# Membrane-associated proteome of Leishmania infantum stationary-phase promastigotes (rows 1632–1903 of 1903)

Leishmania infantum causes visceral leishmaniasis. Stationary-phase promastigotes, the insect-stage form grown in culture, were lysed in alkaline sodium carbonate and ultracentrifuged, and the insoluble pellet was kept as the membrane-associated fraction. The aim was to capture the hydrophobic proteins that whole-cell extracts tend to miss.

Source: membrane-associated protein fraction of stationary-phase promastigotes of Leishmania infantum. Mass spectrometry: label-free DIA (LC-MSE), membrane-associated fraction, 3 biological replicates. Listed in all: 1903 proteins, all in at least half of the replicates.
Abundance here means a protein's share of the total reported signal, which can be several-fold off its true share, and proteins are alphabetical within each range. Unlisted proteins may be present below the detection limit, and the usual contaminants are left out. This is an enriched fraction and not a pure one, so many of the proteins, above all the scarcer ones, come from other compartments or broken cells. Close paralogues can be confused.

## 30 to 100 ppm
gene name	protein
LinJ.05.0680	sre-2/carboxylate carrier-like protein
LinJ.11.1160	eukaryotic release factor 3, putative
LinJ.16.1340	diacylglycerol kinase, putative
LinJ.19.1150	hypothetical protein, conserved
LinJ.23.1400	coronin
LinJ.24.0310	fumarate hydratase, putative
LinJ.34.3300	peroxisome biosynthesis protein-like protein
LinJ.35.2330	hypothetical protein, conserved
LinJ.35.4920	Mitochondrial import receptor subunit ATOM40, putative
LinJ.36.1940	Ribosomal protein S5, C-terminal domain containing protein, putative
LinJ.36.5570	hypothetical protein, conserved
LmxM.01.0080	hypothetical protein, conserved
LmxM.02.0700	hypothetical protein, conserved
LmxM.03.0320	hypothetical protein, conserved
LmxM.04.0270	Mitochondrial 39-S ribosomal protein L47 (MRP-L47), putative
LmxM.06.0490	hypothetical protein, conserved
LmxM.07.0490	hypothetical protein, conserved
LmxM.08_29.1240	Hsp70 protein/TPR repeat, putative
LmxM.08_29.1470	hypothetical protein, conserved
LmxM.09.0610	Glucosidase II beta subunit-like, putative
LmxM.10.0420	dihydroxyacetone kinase 1-like protein
LmxM.10.1090	hypothetical protein, conserved
LmxM.12.0450	hypothetical protein, unknown function
LmxM.14.0210	Domain of unknown function (DUF4201), putative
LmxM.15.0810	peroxisomal membrane protein (Pex16), putative
LmxM.17.0235	receptor-type adenylate cyclase b
LmxM.17.0480	Phenazine biosynthesis-like protein, putative
LmxM.18.0210	Activator of Hsp90 ATPase, N-terminal/Activator of Hsp90 ATPase homolog 1-like protein, putative
LmxM.18.1560	hypothetical protein, conserved
LmxM.18.1640	hypothetical protein, conserved
LmxM.19.0060	40S ribosomal protein S2
LmxM.20.1270	Domain of unknown function (DUF1935), putative
LmxM.20.1670	ribosome biogenesis protein, putative
LmxM.25.1170	ATP synthase subunit beta, mitochondrial, putative
LmxM.27.0700	hypothetical protein, conserved
LmxM.27.2060	hypothetical protein, conserved
LmxM.28.2520	R3H domain containing protein, putative
LmxM.29.0150	Leucine-rich repeat, ribonuclease inhibitor subtype domain-containing protein
LmxM.29.1030	DNAj-like protein
LmxM.29.2090	alcohol dehydrogenase, putative
LmxM.29.3640	Component of motile flagella protein 46
LmxM.30.0130	hypothetical protein, unknown function
LmxM.30.0550	hypothetical protein, conserved
LmxM.30.2050	CRAL/TRIO domain containing protein, putative
LmxM.31.2000	TLR4 regulator and MIR-interacting MSAP, putative
LmxM.31.2060	ABC transporter-like protein
LmxM.31.2490	hypothetical protein, conserved
LmxM.32.2835	hypothetical protein
LmxM.33.0250	hypothetical protein, conserved
LmxM.33.3960	HECT-domain (ubiquitin-transferase), putative
LmxM.34.3950	U5 snRNA-associated splicing factor
LmxM.34.4230	hypothetical protein, conserved
LmxM.36.1220	hypothetical protein, conserved
LmxM.36.1950	DNA mismatch repair protein MSH6, putative
LmxM.36.4551	myosin heavy chain kinase a-like protein

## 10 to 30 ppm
gene name	protein
LinJ.01.0050	carboxylase, putative
LinJ.02.0310	UAA transporter family, putative
LinJ.04.0280	Alcohol dehydrogenase GroES-like domain containing protein, putative
LinJ.04.0960	adenylate kinase, putative
LinJ.09.0900	ras family protein-like protein
LinJ.10.0510	metallo-peptidase, Clan MA(M), Family M8
LinJ.11.1240	ATP-binding cassette protein subfamily A, member 4, putative
LinJ.12.0580	alanine aminotransferase
LinJ.13.0370	TATA element modulatory factor 1 TATA binding, putative
LinJ.13.1360	squalene monooxygenase-like protein
LinJ.14.0920	cysteine peptidase, Clan CA, family C2, putative
LinJ.14.0990	tc40 antigen-like
LinJ.14.1420	delta-4 fatty acid desaturase, putative
LinJ.15.0560	hypothetical protein, conserved
LinJ.15.0720	hypothetical protein, conserved
LinJ.16.0240	protein tyrosine phosphatase-like protein
LinJ.16.0530	hypothetical protein, conserved
LinJ.16.1630	endoplasmic reticulum oxidoreductin, putative
LinJ.17.0230	hypothetical protein, conserved
LinJ.18.0270	glycogen synthase kinase 3
LinJ.18.1180	hypothetical protein, conserved
LinJ.18.1450	hypothetical protein, conserved
LinJ.21.0300	hexokinase
LinJ.21.1180	hypothetical protein, conserved
LinJ.21.1220	intraflagellar transport protein 172, putative
LinJ.21.1980	mitochondrial RNA binding complex 1 subunit, putative
LinJ.22.0650	hypothetical protein, conserved
LinJ.22.1310	i/6 autoantigen-like protein
LinJ.22.1330	Mitochondrial glycoprotein, putative
LinJ.23.1460	T-complex protein 1, gamma subunit, putative
LinJ.24.0530	DNAJ domain protein, putative
LinJ.24.1770	hypothetical protein, conserved
LinJ.24.2160	40S ribosomal protein S8, putative
LinJ.27.0740	2-oxoglutarate dehydrogenase subunit, putative
LinJ.27.0930	cysteine desulfurase, putative
LinJ.27.1300	60S acidic ribosomal protein P0, putative
LinJ.27.1530	inner dynein arm I1 intermediate chain, axonemal
LinJ.27.1970	ribonucleoside-diphosphate reductase small chain, putative
LinJ.28.1210	WD domain, G-beta repeat, putative
LinJ.29.0140	DNA-directed RNA polymerase II subunit 3, putative
LinJ.29.1570	hypothetical protein, conserved
LinJ.29.1680	metallo-peptidase, Clan MH, Family M18
LinJ.30.2470	heat shock 70-related protein 1, mitochondrial precursor, putative
LinJ.31.0010	5-methyltetrahydropteroyltriglutamate-homocysteine S-methyltransferase, putative
LinJ.32.0340	hypothetical protein, unknown function
LinJ.32.3470	chaperonin alpha subunit, putative
LinJ.32.3510	dihydrolipoamide dehydrogenase, putative
LinJ.33.0350	heat shock protein 83-1
LinJ.33.2680	isocitrate dehydrogenase, putative
LinJ.34.0400	hypothetical protein, unknown function
LinJ.34.0430	hypothetical protein, conserved
LinJ.34.3850	hypothetical protein, conserved
LinJ.35.0700	Tetratricopeptide repeat, putative
LinJ.35.1170	oligosaccharyl transferase subunit, putative
LinJ.35.2080	calcium motive p-type ATPase, putative
LinJ.35.3150	ATP-dependent RNA helicase, putative
LinJ.35.4320	3-demethylubiquinone-9 3-methyltransferase, putative
LinJ.36.2930	Flagellar Member 1
LinJ.36.3440	Enoyl-CoA hydratase/isomerase family/2-enoyl-CoA Hydratase C-terminal region, putative
LinJ.36.4680	hypothetical protein, conserved
LinJ.36.5330	hypothetical protein, conserved
LinJ.36.5940	hypothetical protein, conserved
LinJ.36.6660	rib72 protein-like protein
LinJ.36.7280	protein disulfide isomerase 2
LmxM.01.0380	Dyggve-Melchior-Clausen syndrome protein, putative
LmxM.04.0580	spermidine synthase, putative
LmxM.04.0930	hypothetical protein
LmxM.05.0280	protein tyrosine phosphatase, putative
LmxM.05.0390	protein kinase, putative
LmxM.05.1140	V-type proton ATPase subunit D, putative
LmxM.06.0680	hypothetical protein, conserved
LmxM.06.1090	hypothetical protein, conserved
LmxM.07.0475	hypothetical protein, conserved
LmxM.08.0370	hypothetical protein, conserved
LmxM.08.0430	hypothetical protein, conserved
LmxM.08.0640	Amastin surface glycoprotein, putative
LmxM.08.1230	beta tubulin
LmxM.08_29.0020	transcription factor-like protein
LmxM.08_29.0430	hypothetical protein, conserved
LmxM.08_29.0750	U3 small nucleolar ribonucleoprotein protein MPP10, putative
LmxM.08_29.1660	hypothetical protein, conserved
LmxM.08_29.2320	mitogen-activated protein kinase kinase 1
LmxM.09.1300	PPPDE putative peptidase domain containing protein, putative
LmxM.09.1315	hypothetical protein
LmxM.09.1505	hypothetical protein, conserved
LmxM.10.0090	dehydrogenase-like protein
LmxM.10.0390	GP63, leishmanolysin
LmxM.11.0590	3-methylcrotonoyl-CoA carboxylase beta subunit, putative
LmxM.13.0500	ATP-dependent RNA helicase, putative
LmxM.13.0590	hypothetical protein, conserved
LmxM.13.1190	adenylosuccinate synthetase, putative
LmxM.15.0440b	hypothetical protein
LmxM.15.0800	hypothetical protein, conserved
LmxM.15.1340	hypothetical protein, conserved
LmxM.15.1350	hypothetical protein, conserved
LmxM.15.1420	mismatch repair protein MSH3, putative
LmxM.16.0150	hypothetical protein, conserved
LmxM.16.0190	Las1-like, putative
LmxM.16.1015	Protein of unknown function (DUF3184), putative
LmxM.18.0130	Domain of unknown function DUF21, putative
LmxM.18.0910	hypothetical protein, conserved
LmxM.19.0340	hypothetical protein, conserved
LmxM.19.0630	histone H3 variant V
LmxM.19.1380	cation transporter, putative
LmxM.19.1540	choline/Carnitine o-acyltransferase-like protein
LmxM.20.0180	hypothetical protein, conserved
LmxM.21.0790	ras-related protein Rab21, putative
LmxM.23.0540	acetyl-CoA synthetase, putative
LmxM.24.1440	HpcH/HpaI aldolase/citrate lyase family, putative
LmxM.24.1700	hypothetical protein, conserved
LmxM.25.1660	hypothetical protein, conserved
LmxM.26.0690	Qc-SNARE protein, putative
LmxM.26.1140	hypothetical protein, conserved
LmxM.26.1860	Present in the outer mitochondrial membrane proteome 2
LmxM.27.0470	ABC transporter, putative
LmxM.27.0910	Pep3/Vps18/deep orange family/Region in Clathrin and VPS, putative
LmxM.27.2010	hypothetical protein, conserved
LmxM.27.2220	ribosomal protein L11, putative
LmxM.28.0370	hypothetical protein, unknown function
LmxM.28.2445	Putative serine esterase (DUF676), putative
LmxM.28.2820	heat shock protein 70, putative
LmxM.28.2960	U5 snRNP-specific 40 kDa protein, putative
LmxM.29.0590	Bardet-Biedl syndrome 2 protein
LmxM.29.2360	zinc-finger protein, conserved
LmxM.29.2820	chaperonin HSP60/CNP60, putative
LmxM.29.3530	thiosulfate sulfurtransferase, mitochondrial, putative
LmxM.30.1180	hypothetical protein, unknown function
LmxM.30.1550	Mitochondrial ribosomal protein L51 / S25 / CI-B8 domain containing protein, putative
LmxM.30.1720	Cullin protein neddylation domain containing protein, putative
LmxM.31.0010	hypothetical protein, conserved
LmxM.31.0350	hypothetical protein, conserved
LmxM.31.0380	hypothetical protein, conserved
LmxM.31.2050	hypothetical protein, unknown function
LmxM.31.2670	kinteoplast poly(A) polymerase complex 1 subunit, putative
LmxM.31.3180	mitochondrial RNA binding protein, putative
LmxM.31.3210	Miro-like protein, putative
LmxM.32.0680	sterol C-24 reductase, putative
LmxM.32.0700	hypothetical protein, conserved
LmxM.32.1670	GlcNAc-PI synthesis protein
LmxM.32.3170	hypothetical protein, conserved
LmxM.33.2820	regulatory subunit of protein kinase a-like protein
LmxM.33.3070	hypothetical protein, conserved
LmxM.34.0290	hypothetical protein, conserved
LmxM.34.2210	kinetoplastid membrane protein-11
LmxM.34.2440	Fumarylacetoacetate (FAA) hydrolase family, putative
LmxM.34.2900	hypothetical protein, conserved
LmxM.34.3110	Present in the outer mitochondrial membrane proteome 7
LmxM.34.4320	HAD hydrolase, TIGR01456 family/HAD hydrolase, family IIA, putative
LmxM.36.0890	eukaryotic translation initiation factor 6 (eIF-6), putative
LmxM.36.1160	AmmeMemoRadiSam system protein B, putative
LmxM.36.1760	aldehyde dehydrogenase, putative
LmxM.36.2210	Plasma-membrane choline transporter, putative
LmxM.36.3120	hypothetical protein, conserved
LmxM.36.3235	hypothetical protein, conserved
LmxM.36.4260	hypothetical protein, conserved
LmxM.36.5020	hypothetical protein, conserved
LmxM.36.5050	hypothetical protein, conserved
LmxM.36.6710	replication factor C subunit 3, putative

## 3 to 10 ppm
gene name	protein
LinJ.10.0380	folate/biopterin transporter, putative
LinJ.10.1390	Protein of unknown function (DUF1861), putative
LinJ.14.1050	ADP/ATP mitochondrial carrier-like protein
LinJ.14.1540	cytoskeleton associated protein, putative
LinJ.16.1040	Protein of unknown function (DUF3184), putative
LinJ.16.1550	kinesin, putative
LinJ.18.1350	heat shock protein 110, putative
LinJ.19.1620	metallo-peptidase, Clan MA(E), Family M41
LinJ.22.0690	Protein of unknown function (DUF3184), putative
LinJ.24.2200	3-hydroxy-3-methylglutaryl-CoA synthase, putative
LinJ.25.2450	AGC essential kinase 1
LinJ.29.0290	D-lactate dehydrogenase-like protein
LinJ.29.2790	3',5'-cyclic nucleotide phosphodiesterase, putative
LinJ.32.0020	nuclear segregation protein, putative
LinJ.32.0760	hypothetical protein, conserved
LinJ.32.1000	Staphylococcal nuclease homologue/Tudor domain containing protein, putative
LinJ.33.0820	hypothetical protein, conserved
LinJ.33.1260	ATPase family associated with various cellular activities (AAA), putative
LinJ.34.0010	short chain dehydrogenase, putative
LinJ.34.1960	thioredoxin, putative
LinJ.34.2000	Glycosyl hydrolase family 65 central catalytic domain/Glycosyl hydrolase family 65, C-terminal domain containing protein, putative
LinJ.35.3110	ubiquitin-activating enzyme E1, putative
LinJ.35.3930	calmodulin-like protein
LinJ.35.4120	Regulatory subunit of type II PKA R-subunit, putative
LinJ.36.1420	Valosin-containing protein, putative
LinJ.36.2720	membrane-bound acid phosphatase 2, putative
LinJ.36.2970	pre-mRNA splicing factor ATP-dependent RNA helicase, putative
LmxM.06.1010	hypothetical protein, conserved
LmxM.09.1220	AAA family ATPase, putative
LmxM.10.0950	translation initiation factor eif-2b beta subunit, putative
LmxM.15.0040	Possible lysine decarboxylase, putative
LmxM.15.1440	glutaminyl-tRNA synthetase, putative
LmxM.16.1005	Protein of unknown function (DUF3184), putative
LmxM.23.0070	agmatinase-like protein
LmxM.24.0940	Archaic Translocase of outer membrane 14 kDa subunit, putative
LmxM.25.0270	Nucleoporin NUP110
LmxM.25.1080	hypothetical protein, conserved
LmxM.25.1270	hypothetical protein, conserved
LmxM.26.0840	hypothetical protein, conserved
LmxM.26.1000	glucosidase II beta subunit-like protein, putative
LmxM.27.0190	proteasome alpha 7 subunit, putative
LmxM.27.0680	amino acid permease, putative
LmxM.27.1750	dynein heavy chain, putative
LmxM.28.0250	NADH-ubiquinone oxidoreductase complex I, 21 kDa subunit, putative
LmxM.29.0480	bystin, putative
LmxM.30.1270	p-glycoprotein e
LmxM.30.1670	hypothetical protein, conserved
LmxM.30.2940	farnesyltransferase, putative
LmxM.31.3080	ABC transporter of the mitochondrion, putative
LmxM.32.1460partial	RNA recognition motif. (a.k.a. RRM, RBD, or RNP domain), putative
LmxM.33.3970	AP-1 adapter complex gamma subunit, putative
LmxM.33.4270	Cullin binding, putative
LmxM.36.1120	hypothetical protein, conserved

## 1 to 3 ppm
symbol	name
LinJ.01.0590	tricarboxylate carrier, putative
LinJ.18.0090	alpha glucosidase II subunit, putative
LinJ.24.2270	Trypanosome basal body component protein
LmxM.04.1090	hypothetical protein, conserved
LmxM.05.0490	hypothetical protein, conserved
LmxM.36.0250	eukaryotic translation initiation factor 3 subunit l